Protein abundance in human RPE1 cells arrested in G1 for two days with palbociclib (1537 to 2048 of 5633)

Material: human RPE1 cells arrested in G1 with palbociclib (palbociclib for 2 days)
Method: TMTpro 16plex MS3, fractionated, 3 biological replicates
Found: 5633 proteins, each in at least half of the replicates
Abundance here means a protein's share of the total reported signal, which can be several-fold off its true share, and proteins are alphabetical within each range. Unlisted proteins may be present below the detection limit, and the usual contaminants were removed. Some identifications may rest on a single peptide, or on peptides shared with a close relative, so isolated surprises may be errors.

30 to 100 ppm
ABCF3 (ATP-binding cassette sub-family F member 3)
ABHD10 (Palmitoyl-protein thioesterase ABHD10, mitochondrial)
ABHD14B (Putative protein-lysine deacylase ABHD14B)
ABI1 (Abl interactor 1)
ABRACL (Costars family protein ABRACL)
ACAA1 (3-ketoacyl-CoA thiolase, peroxisomal)
ACACA (Acetyl-CoA carboxylase 1)
ACADM (Medium-chain specific acyl-CoA dehydrogenase, mitochondrial)
ACADSB (Short/branched chain specific acyl-CoA dehydrogenase, mitochondrial)
ACSL1 (Long-chain-fatty-acid--CoA ligase 1)
ACTL6A (Actin-like protein 6A)
ACTR1B (Beta-centractin)
ADAM9 (Disintegrin and metalloproteinase domain-containing protein 9)
ADD1 (Alpha-adducin)
ADI1 (Acireductone dioxygenase)
ADPRS (ADP-ribosylhydrolase ARH3)
ADRM1 (Proteasomal ubiquitin receptor ADRM1)
AFDN (Afadin)
AGFG1 (Arf-GAP domain and FG repeat-containing protein 1)
AKAP9 (A-kinase anchor protein 9)
AKR7A2 (Aflatoxin B1 aldehyde reductase member 2)
ALAD (Delta-aminolevulinic acid dehydratase)
ALDH16A1 (Aldehyde dehydrogenase family 16 member A1)
ALDH2 (Aldehyde dehydrogenase, mitochondrial)
ANAPC7 (Anaphase-promoting complex subunit 7)
ANKLE2 (Ankyrin repeat and LEM domain-containing protein 2)
ANKRD13A (Ankyrin repeat domain-containing protein 13A)
ANKRD17 (Ankyrin repeat domain-containing protein 17)
ANO10 (Anoctamin-10)
AP1M1 (AP-1 complex subunit mu-1)
AP2S1 (AP-2 complex subunit sigma)
AP3S1 (AP-3 complex subunit sigma-1)
APPL1 (DCC-interacting protein 13-alpha)
APPL2 (DCC-interacting protein 13-beta)
ARAF (Serine/threonine-protein kinase A-Raf)
ARFGAP1 (ADP-ribosylation factor GTPase-activating protein 1)
ARFGAP2 (ADP-ribosylation factor GTPase-activating protein 2)
ARFGEF1 (Brefeldin A-inhibited guanine nucleotide-exchange protein 1)
ARHGAP35 (Rho GTPase-activating protein 35)
ARL6IP5 (PRA1 family protein 3)
ARMCX3 (Armadillo repeat-containing X-linked protein 3)
ARPC5L (Actin-related protein 2/3 complex subunit 5-like protein)
ASAH1 (Acid ceramidase)
ASNS (Asparagine synthetase [glutamine-hydrolyzing])
ATAD3B (ATPase family AAA domain-containing protein 3B)
ATG3 (Ubiquitin-like-conjugating enzyme ATG3)
ATG7 (Ubiquitin-like modifier-activating enzyme ATG7)
ATP1B1 (Sodium/potassium-transporting ATPase subunit beta-1)
ATP2B1 (Plasma membrane calcium-transporting ATPase 1)
ATP5MF (ATP synthase F(0) complex subunit f, mitochondrial)
ATP6V0D1 (V-type proton ATPase subunit d 1)
ATP6V1E1 (V-type proton ATPase subunit E 1)
BAG6 (Large proline-rich protein BAG6)
BCAP29 (B-cell receptor-associated protein 29)
BIRC6 (Dual E2 ubiquitin-conjugating enzyme/E3 ubiquitin-protein ligase BIRC6)
BLVRB (Flavin reductase (NADPH))
BMS1 (Ribosome biogenesis protein BMS1 homolog)
BRIX1 (Ribosome biogenesis protein BRX1 homolog)
BTBD2 (BTB/POZ domain-containing protein 2)
BUD31 (Protein BUD31 homolog)
CARHSP1 (Calcium-regulated heat-stable protein 1)
CARM1 (Histone-arginine methyltransferase CARM1)
CBR3 (Carbonyl reductase [NADPH] 3)
CC2D1B (Coiled-coil and C2 domain-containing protein 1B)
CCDC25 (Coiled-coil domain-containing protein 25)
CCDC50 (Coiled-coil domain-containing protein 50)
CCDC88A (Girdin)
CCN1 (CCN family member 1)
CCND1 (G1/S-specific cyclin-D1)
CCS (Copper chaperone for superoxide dismutase)
CDH2 (Cadherin-2)
CDKN2A (Cyclin-dependent kinase inhibitor 2A)
CERS2 (Ceramide synthase 2)
CHMP3 (Charged multivesicular body protein 3)
CHMP4B (Charged multivesicular body protein 4b)
CIAO1 (Probable cytosolic iron-sulfur protein assembly protein CIAO1)
CLASP1 (CLIP-associating protein 1)
CLPB (Mitochondrial disaggregase)
CLPX (ATP-dependent clpX-like chaperone, mitochondrial)
CNPY2 (Protein canopy homolog 2)
COL12A1 (Collagen alpha-1(XII) chain)
COPE (Coatomer subunit epsilon)
COPS3 (COP9 signalosome complex subunit 3)
COX6C (Cytochrome c oxidase subunit 6C)
COX7C (Cytochrome c oxidase subunit 7C, mitochondrial)
CPD (Carboxypeptidase D)
CRAT (Carnitine O-acetyltransferase)
CSNK2B (Casein kinase II subunit beta)
CSTF2 (Cleavage stimulation factor subunit 2)
CSTF3 (Cleavage stimulation factor subunit 3)
CTBP1 (C-terminal-binding protein 1)
CTNNBL1 (Beta-catenin-like protein 1)
CUL5 (Cullin-5)
CUTA (Protein CutA)
CYB5B (Cytochrome b5 type B)
CYB5R1 (NADH-cytochrome b5 reductase 1)
CYP51A1 (Lanosterol 14-alpha demethylase)
CYTH3 (Cytohesin-3)
DAPK3 (Death-associated protein kinase 3)
DAZAP1 (DAZ-associated protein 1)
DCPS (m7GpppX diphosphatase)
DCTD (Deoxycytidylate deaminase)
DCTN4 (Dynactin subunit 4)
DCTN5 (Dynactin subunit 5)
DDRGK1 (DDRGK domain-containing protein 1)
DDX27 (Probable ATP-dependent RNA helicase DDX27)
DDX47 (Probable ATP-dependent RNA helicase DDX47)
DERA (Deoxyribose-phosphate aldolase)
DHCR24 (Delta(24)-sterol reductase)
DHX36 (ATP-dependent DNA/RNA helicase DHX36)
DIAPH3 (Protein diaphanous homolog 3)
DKC1 (H/ACA ribonucleoprotein complex subunit DKC1)
DLAT (Dihydrolipoyllysine-residue acetyltransferase component of pyruvate dehydrogenase complex, mitochondrial)
DLG1 (Disks large homolog 1)
DLST (Dihydrolipoyllysine-residue succinyltransferase component of 2-oxoglutarate dehydrogenase complex, mitochondrial)
DNAJA3 (DnaJ homolog subfamily A member 3, mitochondrial)
DNAJB4 (DnaJ homolog subfamily B member 4)
DNMT1 (DNA (cytosine-5)-methyltransferase 1)
DOCK5 (Dedicator of cytokinesis protein 5)
DPM1 (Dolichol-phosphate mannosyltransferase subunit 1)
DRG2 (Developmentally-regulated GTP-binding protein 2)
DSG2 (Desmoglein-2)
DTD1 (D-aminoacyl-tRNA deacylase 1)
DYNLRB1 (Dynein light chain roadblock-type 1)
ECH1 (Delta(3,5)-Delta(2,4)-dienoyl-CoA isomerase, mitochondrial)
ECHDC1 (Ethylmalonyl-CoA decarboxylase)
EDC4 (Enhancer of mRNA-decapping protein 4)
EDF1 (Endothelial differentiation-related factor 1)
EFL1 (Elongation factor-like GTPase 1)
ELAC2 (Zinc phosphodiesterase ELAC protein 2)
ELMO2 (Engulfment and cell motility protein 2)
ELOC (Elongin-C)
ELP1 (Elongator complex protein 1)
EMC1 (ER membrane protein complex subunit 1)
EMC3 (ER membrane protein complex subunit 3)
EMD (Emerin)
EML4 (Echinoderm microtubule-associated protein-like 4)
ENDOD1 (Endonuclease domain-containing 1 protein)
EPB41L1 (Band 4.1-like protein 1)
EPB41L3 (Band 4.1-like protein 3)
EPS15L1 (Epidermal growth factor receptor substrate 15-like 1)
EPS8 (Epidermal growth factor receptor kinase substrate 8)
ERGIC1 (Endoplasmic reticulum-Golgi intermediate compartment protein 1)
ERH (Enhancer of rudimentary homolog)
EXOC2 (Exocyst complex component 2)
EXOC7 (Exocyst complex component 7)
EXOC8 (Exocyst complex component 8)
EXOSC7 (Exosome complex component RRP42)
FAHD1 (Oxaloacetate tautomerase FAHD1, mitochondrial)
FAM98A (Protein FAM98A)
FBXL18 (F-box/LRR-repeat protein 18)
FDFT1 (Squalene synthase)
FECH (Ferrochelatase, mitochondrial)
FHL3 (Four and a half LIM domains protein 3)
FHOD1 (FH1/FH2 domain-containing protein 1)
FKBP15 (FK506-binding protein 15)
FKBP2 (Peptidyl-prolyl cis-trans isomerase FKBP2)
FKBP5 (Peptidyl-prolyl cis-trans isomerase FKBP5)
FKBP8 (Peptidyl-prolyl cis-trans isomerase FKBP8)
FNDC3B (Fibronectin type III domain-containing protein 3B)
FSTL1 (Follistatin-related protein 1)
FTH1 (Ferritin heavy chain)
GAK (Cyclin-G-associated kinase)
GALNT7 (N-acetylgalactosaminyltransferase 7)
GAPVD1 (GTPase-activating protein and VPS9 domain-containing protein 1)
GCLM (Glutamate--cysteine ligase regulatory subunit)
GGH (Gamma-glutamyl hydrolase)
GIPC1 (PDZ domain-containing protein GIPC1)
GIT2 (ARF GTPase-activating protein GIT2)
GMPR2 (GMP reductase 2)
GNAQ (Guanine nucleotide-binding protein G(q) subunit alpha)
GNAS (Guanine nucleotide-binding protein G(s) subunit alpha isoforms short)
GNL1 (Guanine nucleotide-binding protein-like 1)
GNL2 (Nucleolar GTP-binding protein 2)
GNL3 (Guanine nucleotide-binding protein-like 3)
GOLIM4 (Golgi integral membrane protein 4)
GOLM1 (Golgi membrane protein 1)
GOLM2 (Protein GOLM2)
GPS1 (COP9 signalosome complex subunit 1)
GPX4 (Phospholipid hydroperoxide glutathione peroxidase GPX4)
GPX8 (Probable glutathione peroxidase 8)
GSPT2 (Eukaryotic peptide chain release factor GTP-binding subunit ERF3B)
GSTM1 (Glutathione S-transferase Mu 1)
GYS1 (Glycogen [starch] synthase, muscle)
H1-5 (Histone H1.5)
H2BC1 (Histone H2B type 1-A)
H6PD (GDH/6PGL endoplasmic bifunctional protein)
HACD3 (Very-long-chain (3R)-3-hydroxyacyl-CoA dehydratase 3)
HBS1L (HBS1-like protein)
HDAC2 (Histone deacetylase 2)
HEBP1 (Heme-binding protein 1)
HEXA (Beta-hexosaminidase subunit alpha)
HLA-B (HLA class I histocompatibility antigen, B alpha chain)
HM13 (Signal peptide peptidase)
HNRNPLL (Heterogeneous nuclear ribonucleoprotein L-like)
HOOK3 (Protein Hook homolog 3)
HPCAL1 (Hippocalcin-like protein 1)
HSD17B10 (3-hydroxyacyl-CoA dehydrogenase type-2)
HTATSF1 (17S U2 SnRNP complex component HTATSF1)
IDI1 (Isopentenyl-diphosphate Delta-isomerase 1)
IGF2BP2 (Insulin-like growth factor 2 mRNA-binding protein 2)
INTS13 (Integrator complex subunit 13)
IST1 (IST1 homolog)
ITPA (Inosine triphosphate pyrophosphatase)
ITSN1 (Intersectin-1)
KIF2A (Kinesin-like protein KIF2A)
KLC2 (Kinesin light chain 2)
KPNA3 (Importin subunit alpha-4)
KRAS (GTPase KRas)
KRR1 (KRR1 small subunit processome component homolog)
KRT87P (Putative keratin-87 protein)
LAMP1 (Lysosome-associated membrane glycoprotein 1)
LANCL1 (Glutathione S-transferase LANCL1)
LANCL2 (LanC-like protein 2)
LBR (Delta(14)-sterol reductase LBR)
LEMD3 (Inner nuclear membrane protein Man1)
LONP2 (Lon protease homolog 2, peroxisomal)
LOXL2 (Lysyl oxidase homolog 2)
LSM4 (U6 snRNA-associated Sm-like protein LSm4)
LSM6 (U6 snRNA-associated Sm-like protein LSm6)
LYPLA1 (Acyl-protein thioesterase 1)
M6PR (Cation-dependent mannose-6-phosphate receptor)
MACROH2A2 (Core histone macro-H2A.2)
MAGED1 (Melanoma-associated antigen D1)
MAGOH (Protein mago nashi homolog)
MAIP1 (m-AAA protease-interacting protein 1, mitochondrial)
MAN1B1 (Endoplasmic reticulum mannosyl-oligosaccharide 1,2-alpha-mannosidase)
MAN2A1 (Alpha-mannosidase 2)
MAN2B1 (Lysosomal alpha-mannosidase)
MAP1LC3B2 (Microtubule-associated protein 1 light chain 3 beta 2)
MAP1S (Microtubule-associated protein 1S)
MAP2K3 (Dual specificity mitogen-activated protein kinase kinase 3)
MAP3K7 (Mitogen-activated protein kinase kinase kinase 7)
MAPK14 (Mitogen-activated protein kinase 14)
MAPKAPK2 (MAP kinase-activated protein kinase 2)
MAVS (Mitochondrial antiviral-signaling protein)
MCCC2 (Methylcrotonoyl-CoA carboxylase beta chain, mitochondrial)
MCM4 (DNA replication licensing factor MCM4)
MCM7 (DNA replication licensing factor MCM7)
MCMBP (Mini-chromosome maintenance complex-binding protein)
ME2 (NAD-dependent malic enzyme, mitochondrial)
ME3 (NADP-dependent malic enzyme, mitochondrial)
MEST (Mesoderm-specific transcript homolog protein)
MET (Hepatocyte growth factor receptor)
MGLL (Monoglyceride lipase)
MMUT (Methylmalonyl-CoA mutase, mitochondrial)
MOB4 (MOB-like protein phocein)
MON2 (Protein MON2 homolog)
MOV10 (Helicase MOV-10)
MPDU1 (Mannose-P-dolichol utilization defect 1 protein)
MRPL11 (Large ribosomal subunit protein uL11m)
MRPL14 (Large ribosomal subunit protein uL14m)
MRPL15 (Large ribosomal subunit protein uL15m)
MRPL19 (Large ribosomal subunit protein bL19m)
MRPL20 (Large ribosomal subunit protein bL20m)
MRPL22 (Large ribosomal subunit protein uL22m)
MRPL24 (Large ribosomal subunit protein uL24m)
MRPL3 (Large ribosomal subunit protein uL3m)
MRPL4 (Large ribosomal subunit protein uL4m)
MRPL44 (Large ribosomal subunit protein mL44)
MRPS11 (Small ribosomal subunit protein uS11m)
MRPS18A (Large ribosomal subunit protein mL66)
MRPS22 (Small ribosomal subunit protein mS22)
MRPS23 (Small ribosomal subunit protein mS23)
MRPS31 (Small ribosomal subunit protein mS31)
MRPS34 (Small ribosomal subunit protein mS34)
MRPS5 (Small ribosomal subunit protein uS5m)
MRPS9 (Small ribosomal subunit protein uS9m)
MRTO4 (mRNA turnover protein 4 homolog)
MSH2 (DNA mismatch repair protein Msh2)
MTA1 (Metastasis-associated protein MTA1)
MTCH1 (Mitochondrial carrier homolog 1)
MTDH (Protein LYRIC)
MTHFD1L (Monofunctional C1-tetrahydrofolate synthase, mitochondrial)
MTOR (Serine/threonine-protein kinase mTOR)
MYH3 (Myosin-3)
MYO5A (Unconventional myosin-Va)
NAA25 (N-alpha-acetyltransferase 25, NatB auxiliary subunit)
NAE1 (NEDD8-activating enzyme E1 regulatory subunit)
NAT10 (RNA cytidine acetyltransferase)
NCLN (BOS complex subunit NCLN)
NCOR2 (Nuclear receptor corepressor 2)
NDUFA10 (NADH dehydrogenase [ubiquinone] 1 alpha subcomplex subunit 10, mitochondrial)
NDUFA5 (NADH dehydrogenase [ubiquinone] 1 alpha subcomplex subunit 5)
NDUFA8 (NADH dehydrogenase [ubiquinone] 1 alpha subcomplex subunit 8)
NDUFB10 (NADH dehydrogenase [ubiquinone] 1 beta subcomplex subunit 10)
NDUFB5 (NADH dehydrogenase [ubiquinone] 1 beta subcomplex subunit 5, mitochondrial)
NDUFS4 (NADH dehydrogenase [ubiquinone] iron-sulfur protein 4, mitochondrial)
NDUFS6 (NADH dehydrogenase [ubiquinone] iron-sulfur protein 6, mitochondrial)
NDUFV2 (NADH dehydrogenase [ubiquinone] flavoprotein 2, mitochondrial)
NEDD4L (E3 ubiquitin-protein ligase NEDD4-like)
NF2 (Merlin)
NFKB1 (Nuclear factor NF-kappa-B p105 subunit)
NIFK (MKI67 FHA domain-interacting nucleolar phosphoprotein)
NIPSNAP3A (Protein NipSnap homolog 3A)
NMD3 (60S ribosomal export protein NMD3)
NMT2 (Glycylpeptide N-tetradecanoyltransferase 2)
NOL6 (Nucleolar protein 6)
NOP16 (Nucleolar protein 16)
NQO2 (Ribosyldihydronicotinamide dehydrogenase [quinone])
NUCKS1 (Nuclear ubiquitous casein and cyclin-dependent kinase substrate 1)
NUDCD3 (NudC domain-containing protein 3)
NUP107 (Nuclear pore complex protein Nup107)
NUP155 (Nuclear pore complex protein Nup155)
NUP214 (Nuclear pore complex protein Nup214)
NUP54 (Nucleoporin p54)
OXA1L (Mitochondrial inner membrane protein OXA1L)
P3H1 (Prolyl 3-hydroxylase 1)
PABPN1 (Polyadenylate-binding protein 2)
PAFAH1B2 (Platelet-activating factor acetylhydrolase IB subunit alpha2)
PAIP1 (Polyadenylate-binding protein-interacting protein 1)
PALS2 (Protein PALS2)
PARN (Poly(A)-specific ribonuclease PARN)
PAWR (PRKC apoptosis WT1 regulator protein)
PCID2 (PCI domain-containing protein 2)
PCYOX1 (Prenylcysteine oxidase 1)
PDE12 (2',5'-phosphodiesterase 12)
PDS5A (Sister chromatid cohesion protein PDS5 homolog A)
PDXDC1 (Pyridoxal-dependent decarboxylase domain-containing protein 1)
PELP1 (Proline-, glutamic acid- and leucine-rich protein 1)
PEPD (Xaa-Pro dipeptidase)
PFDN1 (Prefoldin subunit 1)
PGK2 (Phosphoglycerate kinase 2)
PGRMC1 (Membrane-associated progesterone receptor component 1)
PHLDB1 (Pleckstrin homology-like domain family B member 1)
PI4K2A (Phosphatidylinositol 4-kinase type 2-alpha)
PIK3C2A (Phosphatidylinositol 4-phosphate 3-kinase C2 domain-containing subunit alpha)
PIN1 (Peptidyl-prolyl cis-trans isomerase NIMA-interacting 1)
PIN4 (Peptidyl-prolyl cis-trans isomerase NIMA-interacting 4)
PIP4K2B (Phosphatidylinositol 5-phosphate 4-kinase type-2 beta)
PKN1 (Serine/threonine-protein kinase N1)
PLD3 (5'-3' exonuclease PLD3)
PLOD3 (Multifunctional procollagen lysine hydroxylase and glycosyltransferase LH3)
PLPBP (Pyridoxal phosphate homeostasis protein)
PMPCB (Mitochondrial-processing peptidase subunit beta)
PNPLA6 (Patatin-like phospholipase domain-containing protein 6)
PNPO (Pyridoxine-5'-phosphate oxidase)
POFUT1 (GDP-fucose protein O-fucosyltransferase 1)
POFUT2 (GDP-fucose protein O-fucosyltransferase 2)
POGLUT3 (Protein O-glucosyltransferase 3)
POLB (DNA polymerase beta)
POLDIP2 (Polymerase delta-interacting protein 2)
PON2 (Serum paraoxonase/arylesterase 2)
PPAT (Amidophosphoribosyltransferase)
PPIL1 (Peptidyl-prolyl cis-trans isomerase-like 1)
PPM1F (Protein phosphatase 1F)
PPP1R9B (Neurabin-2)
PREPL (Prolyl endopeptidase-like)
PRKAA1 (5'-AMP-activated protein kinase catalytic subunit alpha-1)
PRPF31 (U4/U6 small nuclear ribonucleoprotein Prp31)
PRPF4 (U4/U6 small nuclear ribonucleoprotein Prp4)
PRRC2A (Protein PRRC2A)
PSMB10 (Proteasome subunit beta type-10)
PSMD10 (26S proteasome non-ATPase regulatory subunit 10)
PSME2 (Proteasome activator complex subunit 2)
PSMF1 (Proteasome inhibitor PI31 subunit)
PTCD3 (Small ribosomal subunit protein mS39)
PTGES2 (Prostaglandin E synthase 2)
PTK2 (Focal adhesion kinase 1)
PTK7 (Inactive tyrosine-protein kinase 7)
PWP1 (Periodic tryptophan protein 1 homolog)
PWP2 (Periodic tryptophan protein 2 homolog)
PXDN (Peroxidasin homolog)
PYCR2 (Pyrroline-5-carboxylate reductase 2)
RAB11FIP5 (Rab11 family-interacting protein 5)
RAB18 (Ras-related protein Rab-18)
RAB32 (Ras-related protein Rab-32)
RAB35 (Ras-related protein Rab-35)
RABEP1 (Rab GTPase-binding effector protein 1)
RAC2 (Ras-related C3 botulinum toxin substrate 2)
RANBP3 (Ran-binding protein 3)
RAP1BL (Ras-related protein Rap-1b-like protein)
RAP1GDS1 (Rap1 GTPase-GDP dissociation stimulator 1)
RASA1 (Ras GTPase-activating protein 1)
RBM8A (RNA-binding protein 8A)
REEP5 (Receptor expression-enhancing protein 5)
RELA (Transcription factor p65)
RFC4 (Replication factor C subunit 4)
RHEB (GTP-binding protein Rheb)
RIC8A (Chaperone Ric-8A)
RIPK1 (Receptor-interacting serine/threonine-protein kinase 1)
RMDN1 (Regulator of microtubule dynamics protein 1)
ROCK1 (Rho-associated protein kinase 1)
RPA2 (Replication protein A 32 kDa subunit)
RPAP3 (RNA polymerase II-associated protein 3)
RPF2 (Ribosome production factor 2 homolog)
RPLP1 (Large ribosomal subunit protein P1)
RRAGC (Ras-related GTP-binding protein C)
RRAS (Ras-related protein R-Ras)
RSF1 (Remodeling and spacing factor 1)
SAFB2 (Scaffold attachment factor B2)
SAMHD1 (Deoxynucleoside triphosphate triphosphohydrolase SAMHD1)
SAMM50 (Sorting and assembly machinery component 50 homolog)
SAP18 (Histone deacetylase complex subunit SAP18)
SART1 (U4/U6.U5 tri-snRNP-associated protein 1)
SCAF11 (Protein SCAF11)
SCCPDH (Saccharopine dehydrogenase-like oxidoreductase)
SDHB (Succinate dehydrogenase [ubiquinone] iron-sulfur subunit, mitochondrial)
SEC11A (Signal peptidase complex catalytic subunit SEC11A)
SEC24B (Protein transport protein Sec24B)
SEPHS1 (Selenide, water dikinase 1)
SEPTIN8 (Septin-8)
SF3B6 (Splicing factor 3B subunit 6)
SFN (14-3-3 protein sigma)
SGTA (Small glutamine-rich tetratricopeptide repeat-containing protein alpha)
SH3BP4 (SH3 domain-binding protein 4)
SH3GLB2 (Endophilin-B2)
SHC1 (SHC-transforming protein 1)
SKIC8 (Superkiller complex protein 8)
SLC25A11 (Mitochondrial 2-oxoglutarate/malate carrier protein)
SLTM (SAFB-like transcription modulator)
SMAP (Small acidic protein)
SMARCA4 (SWI/SNF-related matrix-associated actin-dependent regulator of chromatin subfamily A member 4)
SMTN (Smoothelin)
SNRNP40 (U5 small nuclear ribonucleoprotein 40 kDa protein)
SNRPA1 (U2 small nuclear ribonucleoprotein A')
SNRPB2 (U2 small nuclear ribonucleoprotein B'')
SNRPF (Small nuclear ribonucleoprotein F)
SNTB2 (Beta-2-syntrophin)
SORD (Sorbitol dehydrogenase)
SPAG7 (Sperm-associated antigen 7)
SPATS2 (Spermatogenesis-associated serine-rich protein 2)
SPCS2 (Signal peptidase complex subunit 2)
SPECC1 (Cytospin-B)
SPR (Sepiapterin reductase)
SPRYD4 (SPRY domain-containing protein 4)
SRP19 (Signal recognition particle 19 kDa protein)
SRPRB (Signal recognition particle receptor subunit beta)
SRRM1 (Serine/arginine repetitive matrix protein 1)
SRSF5 (Serine/arginine-rich splicing factor 5)
SSBP1 (Single-stranded DNA-binding protein, mitochondrial)
STT3A (Dolichyl-diphosphooligosaccharide--protein glycosyltransferase subunit STT3A)
STX4 (Syntaxin-4)
SUMF2 (Inactive C-alpha-formylglycine-generating enzyme 2)
SUPT5H (Transcription elongation factor SPT5)
SUPT6H (Transcription elongation factor SPT6)
SYNJ2BP (Synaptojanin-2-binding protein)
TACC1 (Transforming acidic coiled-coil-containing protein 1)
TBC1D23 (TBC1 domain family member 23)
TBC1D5 (TBC1 domain family member 5)
TBCD (Tubulin-specific chaperone D)
TBCE (Tubulin-specific chaperone E)
TBL1XR1 (F-box-like/WD repeat-containing protein TBL1XR1)
TBL2 (Transducin beta-like protein 2)
TCF25 (Ribosome quality control complex subunit TCF25)
TGOLN2 (Trans-Golgi network integral membrane protein 2)
THUMPD1 (THUMP domain-containing protein 1)
THYN1 (Thymocyte nuclear protein 1)
TIMM13 (Mitochondrial import inner membrane translocase subunit Tim13)
TKFC (Triokinase/FMN cyclase)
TM9SF2 (Transmembrane 9 superfamily member 2)
TM9SF4 (Transmembrane 9 superfamily member 4)
TMED2 (Transmembrane emp24 domain-containing protein 2)
TMED9 (Transmembrane emp24 domain-containing protein 9)
TMEM109 (Voltage-gated monoatomic cation channel TMEM109)
TNPO3 (Transportin-3)
TOMM5 (Mitochondrial import receptor subunit TOM5 homolog)
TOP2A (DNA topoisomerase 2-alpha)
TPP1 (Tripeptidyl-peptidase 1)
TRAM1 (Translocating chain-associated membrane protein 1)
TRAPPC3 (Trafficking protein particle complex subunit 3)
TRAPPC4 (Trafficking protein particle complex subunit 4)
TRIP11 (Thyroid receptor-interacting protein 11)
TRIP4 (Activating signal cointegrator 1)
TRMT10C (tRNA methyltransferase 10 homolog C)
TRMT5 (tRNA (guanine(37)-N(1))-methyltransferase)
TSC22D4 (TSC22 domain family protein 4)
TSN (Translin)
TSNAX (Translin-associated protein X)
TSR1 (Pre-rRNA-processing protein TSR1 homolog)
TTC1 (Tetratricopeptide repeat protein 1)
TUBGCP2 (Gamma-tubulin complex component 2)
TUFT1 (Tuftelin)
UBASH3B (Ubiquitin-associated and SH3 domain-containing protein B)
UBE2M (NEDD8-conjugating enzyme Ubc12)
UBE2O ((E3-independent) E2 ubiquitin-conjugating enzyme)
UBE2Q1 (Ubiquitin-conjugating enzyme E2 Q1)
UBE3A (Ubiquitin-protein ligase E3A)
UBFD1 (Ubiquitin domain-containing protein UBFD1)
UBXN1 (UBX domain-containing protein 1)
UQCRFS1P1 (Putative cytochrome b-c1 complex subunit Rieske-like protein 1)
UQCRQ (Cytochrome b-c1 complex subunit 8)
UTP14A (U3 small nucleolar RNA-associated protein 14 homolog A)
UTP15 (U3 small nucleolar RNA-associated protein 15 homolog)
UTP20 (Small subunit processome component 20 homolog)
VAMP3 (Vesicle-associated membrane protein 3)
VAPB (Vesicle-associated membrane protein-associated protein B/C)
VBP1 (Prefoldin subunit 3)
VCPIP1 (Deubiquitinating protein VCPIP1)
VPS13C (Intermembrane lipid transfer protein VPS13C)
VPS26A (Vacuolar protein sorting-associated protein 26A)
VPS45 (Vacuolar protein sorting-associated protein 45)
WAPL (Wings apart-like protein homolog)
WASHC5 (WASH complex subunit 5)
WBP11 (WW domain-binding protein 11)
WDR18 (WD repeat-containing protein 18)
WDR24 (GATOR2 complex protein WDR24)
WDR3 (WD repeat-containing protein 3)
WDR44 (WD repeat-containing protein 44)
WDR82 (WD repeat-containing protein 82)
WFS1 (Wolframin)
WNK1 (Serine/threonine-protein kinase WNK1)
XPO5 (Exportin-5)
XPO7 (Exportin-7)
YBX3 (Y-box-binding protein 3)
YES1 (Tyrosine-protein kinase Yes)
YTHDF3 (YTH domain-containing family protein 3)
ZC3H7A (Zinc finger CCCH domain-containing protein 7A)
ZMPSTE24 (CAAX prenyl protease 1 homolog)
ZNF207 (BUB3-interacting and GLEBS motif-containing protein ZNF207)
ZPR1 (Zinc finger protein ZPR1)
ZW10 (Centromere/kinetochore protein zw10 homolog)